# Myo10 Unconventional myosin-X, Mus musculus

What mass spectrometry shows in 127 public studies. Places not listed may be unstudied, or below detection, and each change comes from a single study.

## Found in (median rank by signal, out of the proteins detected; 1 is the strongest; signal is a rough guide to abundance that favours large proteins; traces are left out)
kidney glomerulus | rank 540 of 8800 (1 study)
MH22a cells | rank 590 of 6300 (1 study)
mini-oocytes | rank 980 of 6000 (1 study)
full-grown oocytes | rank 730 of 3200 (2 studies, 560 to 890)
germinal vesicle oocytes | rank 950 of 3800 (2 studies, 730 to 1200)
MII oocytes | rank 1100 of 5200 (3 studies, 770 to 1300)
late 2-cell embryo | rank 1200 of 5200 (2 studies)
late 1-cell embryo | rank 1200 of 5200 (2 studies, 1200 to 1300)
4-cell embryo | rank 1100 of 3600 (2 studies, 940 to 1200)
8-cell embryo | rank 1100 of 3900 (2 studies, 1100 to 1200)
2-cell embryo | rank 870 of 2200 (1 study)
glomeruli | rank 1900 of 9700 (1 study)
oocytes | rank 1200 of 3600 (5 studies, 350 to 3200)
1-cell embryo | rank 980 of 2500 (1 study)
C2C12 cells | rank 1700 of 7200 (1 study)
sublingual gland | rank 1500 of 3900 (1 study)
NCU10K cells | rank 1400 of 3600 (1 study)
submandibular gland | rank 1500 of 3900 (1 study)
mammary tumor cells | rank 1300 of 2700 (1 study)
Th17 cells | rank 2100 of 6000 (1 study)
B16-F10 cells | rank 2300 of 7400 (1 study)
ML-1 cells | rank 2400 of 7000 (1 study)
colon epithelial cells | rank 2400 of 6800 (3 studies, 1800 to 4200)
Hepa 1-6 cells | rank 2700 of 7800 (1 study)
mesangial cells | rank 1800 of 3500 (1 study)
iKras PDAC cells | rank 2300 of 5100 (1 study)
muscle stem cells | rank 2800 of 6900 (1 study)
liver endothelial cells | rank 2200 of 4100 (1 study)
fibroblasts | rank 3100 of 7900 (1 study)
liver sinusoidal endothelial cells | rank 2800 of 6500 (1 study)
T-cell blasts | rank 2300 of 4100 (1 study)
cortical astrocytes | rank 2800 of 6500 (1 study)
E0771 cells | rank 2800 of 6000 (1 study)
large intestine | rank 3100 of 7300 (1 study)
cortical GFP-negative cells | rank 2300 of 3900 (2 studies, 1800 to 2800)
colon epithelium (Mus musculus with Citrobacter rodentium) | rank 3000 of 6300 (1 study)
kidney | rank 3300 of 6700 (4 studies, 2700 to 4700)
C2C12 myotubes | rank 2400 of 3600 (3 studies, 1600 to 2500)
embryonic fibroblasts | rank 3500 of 7300 (8 studies, middle half 2700 to 4200)
RAW264.7 cells | rank 2900 of 4900 (1 study)
stomach | rank 3600 of 7400 (2 studies, 3300 to 4000)
lung | rank 3500 of 6800 (8 studies, middle half 3100 to 4800)
glomerulus | rank 3600 of 7200 (2 studies, 1500 to 5700)
embryonic stem cells | rank 3200 of 5200 (17 studies, middle half 2700 to 3500)
CD8+ T cells | rank 3800 of 7100 (3 studies, 1200 to 4700)
pluripotent stem cells | rank 3800 of 7000 (1 study)
lymph node T cells | rank 3900 of 7000 (1 study)
calvarial osteoblasts | rank 3200 of 4800 (1 study)
immortalized bone marrow-derived macrophages | rank 3300 of 5100 (1 study)
gastruloids | rank 3600 of 5500 (1 study)
cytotoxic T cells | rank 4000 of 6800 (2 studies, 4000 to 4100)
liver | rank 4400 of 7900 (7 studies, 2000 to 6200)
cancer-associated fibroblasts | rank 3700 of 5500 (1 study)
N9 microglia | rank 4100 of 6300 (1 study)
bone marrow-derived macrophages | rank 4500 of 7800 (1 study)
primary myoblasts | rank 4000 of 6000 (1 study)
tenocytes | rank 4200 of 6200 (1 study)
testis | rank 5100 of 8900 (2 studies, 4600 to 5500)
bone marrow | rank 4300 of 6200 (1 study)
pancreatic islets | rank 5000 of 8500 (2 studies, 4500 to 5500)
brain | rank 6300 of 9400 (3 studies, 5000 to 6900)

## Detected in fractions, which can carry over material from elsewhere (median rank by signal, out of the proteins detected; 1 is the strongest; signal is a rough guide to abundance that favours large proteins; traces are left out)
dermal microvascular endothelial cells, extracellular vesicles | rank 740 of 3300 (1 study)
embryonic stem cells, mitotic chromosomes | rank 890 of 3100 (1 study)
striatum, synaptosomes | rank 2000 of 7800 (1 study)

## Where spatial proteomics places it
plasma membrane (UniProt gives cytoplasm and cytosol) | E14TG2a cells

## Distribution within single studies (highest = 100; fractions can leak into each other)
germinal vesicle oocytes 100, 1-cell embryo 12, 2-cell embryo 8
mesangial cells 100, podocytes 43
MII oocytes 100, 8-cell embryo 92, late 2-cell embryo 90, 4-cell embryo 88, down to blastocyst 45

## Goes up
Compound 27 Elovl1 inhibitor (5 days) vs vehicle — cytoplasmic fraction of bone marrow cells from INR leukemic mice co-cultured with bone marrow endothelial cells — 1.6-fold (n=3)
LPS plus dexamethasone vs LPS alone (24 h) — bone marrow-derived macrophages differentiated in vitro with M-CSF from C57BL/6J mice — 5.9-fold (n=4)
FOXK1 overexpression vs empty vector, both activated with CD3/CD28 for 48 h — primary CD4+ T cells from mice transduced with a Foxk1 vector vs primary CD4+ T cells from mice transduced with an empty vector — 2.3-fold (n=4)
CD3/CD28 activation for 48 h vs non-stimulated, empty vector — primary CD4+ T cells from mice transduced with an empty vector — quantified only in Control 48 h (n=4)
DSS colitis day 10 vs healthy — decellularized extracellular matrix of colon from mice — 2-fold (n=5)
spared nerve injury vs sham, 7 days after surgery — L3-5 dorsal root ganglia of 4-week-old male mice — 1.5-fold (n=6)
spared nerve injury vs sham, 7 days after surgery — L3-5 dorsal root ganglia of 12-week-old male mice — 1.6-fold (n=6)
spared nerve injury vs sham, 10 days after surgery — L3-5 dorsal root ganglia of 12-week-old female mice — 1.5-fold (n=6)
48 h vs 0 h — mouse embryonic stem cell-derived gastruloids — 3.8-fold (n=3)
72 h vs 0 h — mouse embryonic stem cell-derived gastruloids — 1.8-fold (n=3)
Mettl9 knockout vs wild type — neural stem cells differentiated in culture from mouse E14 embryonic stem cells — 1.7-fold (n=3)
postnatal day 5 vs day 2 — oocytes isolated from mouse ovaries — 4.4-fold (n=6)
RANKL vs no RANKL, both with M-CSF and arginine — preosteoclasts derived from mouse bone marrow cells cultured with M-CSF — 3.1-fold (n=4)
ERK inhibitor (24 h) vs DMSO — primary myoblasts isolated from mouse gastrocnemius muscle and expanded in culture — 2.4-fold (n=3)
LPS vs untreated, in ROSA control knockout cells — RAW264.7-Dox-Cas9 mouse macrophage cells with Cas9 induced by doxycycline — 1.6-fold (n=3)
spared nerve injury vs sham surgery, 7 days after — sciatic nerve of 12-week-old male mice — quantified only in male 12w SNI d7 (n=6)

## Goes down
sorafenib vs DMSO — C2C12 mouse myotubes — 5.8-fold (n=3)
oxaliplatin (50 uM, 48 h) vs vehicle — cultured dorsal root ganglion explants of adult wild-type mice — 2.1-fold (n=4)
oxaliplatin (25 uM, 48 h) vs vehicle — cultured dorsal root ganglion explants of adult wild-type mice — 1.6-fold (n=4)
200 nM halofuginone (5 h) vs untreated, in eIF2α S/S cells — mouse embryonic fibroblasts with wild-type eIF2α (S/S) — 1.5-fold (n=2)
72 h of epiblast-like cell induction vs untreated — mouse embryonic stem cells (E14TG2a) differentiated towards epiblast-like cells — 1.9-fold (n=4)
serum/LIF steady state vs 2iL ground state — mouse E14Tg2a embryonic stem cells — 1.6-fold (n=3)
2iL to serum/LIF for 1 day vs 2iL — mouse E14Tg2a embryonic stem cells — 1.7-fold (n=3)
2iL to serum/LIF for 7 days vs 2iL — mouse E14Tg2a embryonic stem cells — 1.9-fold (n=3)
CHIR99021 only (PD0325901 withdrawn) for 3 days vs 2iL — mouse E14Tg2a embryonic stem cells — 1.5-fold (n=3)
epiblast-like cells (48 h differentiation) vs naive embryonic stem cells, both wild type — epiblast-like cells differentiated for 48 h from mouse J1 embryonic stem cells vs naive mouse J1 embryonic stem cells cultured in 2i/LIF — 1.8-fold (n=3)
96 h vs 0 h — mouse embryonic stem cell-derived gastruloids — 1.7-fold (n=3)
120 h vs 0 h — mouse embryonic stem cell-derived gastruloids — 3.8-fold (n=3)
6-AN/Cys@ZIF-8 (24 h) vs untreated — mouse Hepa1-6 hepatoma cells — 1.9-fold (n=4)
Slc6a6 (TauT) knockout vs wild type — Lin-negative leukemia stem cells sorted from spleens of leukemic mice — 1.7-fold (n=5)
Neisseria OMVs (50 µg/mL, 24 h) vs PBS — mouse macrophages in culture — 2-fold (n=3)
tirapazamine-resistant subline (kept in 5 µM tirapazamine) vs parental line — mouse MH22a hepatoma cells — 1.7-fold (n=3)

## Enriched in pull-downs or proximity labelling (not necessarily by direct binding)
FLAG-Eif4a2 isoform 1 pull-down vs empty FLAG vector — anti-FLAG pull-downs from Eif4a2-knockout mouse embryonic stem cells — quantified only in Eif4a2 iso1 (n=3)
FLAG-Eif4a2 PTC pull-down vs empty FLAG vector — anti-FLAG pull-downs from Eif4a2-knockout mouse embryonic stem cells — quantified only in Eif4a2 PTC (n=3)

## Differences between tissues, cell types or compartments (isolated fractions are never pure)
liver vs brain — Mus musculus — 1.3-fold lower (n=2)
mesangial cells vs endothelial cells — Mus musculus — quantified only in mesangial (n=5)

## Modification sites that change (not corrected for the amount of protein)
S1887 phosphorylation (F8VQB6): HBSS starvation (1 h) vs fed DMEM, in ULK1-re-expressing cells — ULK1/ULK2 double knockout mouse embryonic fibroblasts — 2.5-fold lower (n=5)
S1887 phosphorylation (F8VQB6): BVD-523 vs no inhibitor, wild-type Erk1, day 3 — mouse NIH3T3 cell clones stably expressing human Erk1 — 4-fold lower (n=3)
S2061 phosphorylation (F8VQB6): 4OHT induction of cRAF-ErT2 (2 h) vs non-induced, both with DMSO — Erk1-knockout, Erk2-null mouse embryonic stem cells expressing analogue-sensitive Erk2 Q103A and inducible cRAF-ErT2 — 2.5-fold lower (n=3)
S961 phosphorylation (F8VQB6): insulin (100 nM, 10 min) vs no insulin, in antimycin A-treated cells — mouse 3T3-L1 adipocytes differentiated in culture — 3.5-fold higher (n=4)
S961 phosphorylation (F8VQB6): chronic insulin vs untreated, both insulin-stimulated — mouse 3T3-L1 adipocytes differentiated in culture — 8.4-fold lower (n=4)
S964 phosphorylation (F8VQB6): 72 h of epiblast-like cell induction vs untreated — mouse embryonic stem cells (E14TG2a) differentiated towards epiblast-like cells — 3-fold lower (n=4)
S967 phosphorylation (F8VQB6): insulin (100 nM, 10 min) vs no insulin, in dexamethasone-treated cells — mouse 3T3-L1 adipocytes differentiated in culture — 1.8-fold higher (n=4)
S972 phosphorylation (F8VQB6): insulin (100 nM, 10 min) vs no insulin, in MPQ-treated cells — mouse 3T3-L1 adipocytes differentiated in culture — 5.3-fold higher (n=4)
Y1878 phosphotyrosine (F8VQB6): Fgfr2 lacking exon 18 vs full-length Fgfr2 — mouse NMuMG mammary epithelial cells stably expressing the indicated construct — 1.9-fold higher (n=3)